## Compounds identified in feces of mice fed high-fat diet or normal chow

Fecal pellets were collected from mice fed either a high-fat diet or normal chow, in a study of how diet shapes bile acids that gut bacteria conjugate. Primary bile acids made in the liver are modified by intestinal microbes, for example by dehydroxylation to secondary bile acids such as lithocholic acid, or by attaching amino acids. Compounds were named by matching their fragmentation spectra to reference libraries.

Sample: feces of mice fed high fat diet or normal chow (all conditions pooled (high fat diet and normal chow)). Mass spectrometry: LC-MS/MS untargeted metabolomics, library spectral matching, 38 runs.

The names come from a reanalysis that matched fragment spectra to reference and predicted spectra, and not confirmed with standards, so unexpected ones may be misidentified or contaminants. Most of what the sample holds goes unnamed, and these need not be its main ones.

molecule	runs seen in
Pantothenic acid	29/38
Tyrosyl-proline	27/38
Glutamic acid	26/38
Arginine	24/38
Cholic acid	23/38
Methionine	23/38
Lithocholic acid	22/38
Lumichrome	22/38
Val-Trp	21/38
Val-Tyr	20/38
Glycyl-phenylalanine	18/38
Serylphenylalanine	18/38
Diferuloylputrescine	17/38
Valylproline	17/38
Equol	16/38
O-Desmethylangolensin	11/38
Thr-Phe	11/38
Alanine conjugated chenodeoxycholic acid	9/38
N1-Acetylspermidine	9/38
Phenylalanine conjugated chenodeoxycholic acid	9/38
Valylphenylalanine	9/38
Citrulline	8/38
Aspartic acid	5/38
Met-CDCA	5/38
Glycerophosphocholine	4/38
Met-Phe	4/38
Asparaginyl-phenylalanine	3/38
Trp-Phe	2/38
Urocanic acid	2/38

Besides cholic and lithocholic acids, chenodeoxycholic acid is found conjugated to phenylalanine, alanine and methionine rather than the usual glycine or taurine, a form of bile acid conjugation attributed to gut bacteria. Equol and O-desmethylangolensin are bacterial breakdown products of the soy isoflavone daidzein, and plant compounds such as diferuloylputrescine most likely come from the plant-based chow. Many small dipeptides also appear, consistent with protein digestion in the gut. The 38 samples come from 24 mice, so some mice contributed more than one sample.